**VPS9A, Vacuolar protein sorting-associated protein 9A, Oryza sativa [Q10NQ3]**

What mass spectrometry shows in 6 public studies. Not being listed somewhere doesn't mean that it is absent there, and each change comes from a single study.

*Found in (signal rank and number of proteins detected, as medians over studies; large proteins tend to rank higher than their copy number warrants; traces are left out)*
anther  #610 of 1600 (1 study)
seed  #1800 of 6000 (1 study)
leaf  #2600 of 7700 (4 studies, 1900 to 5800)
seedling  #2500 of 4200 (1 study)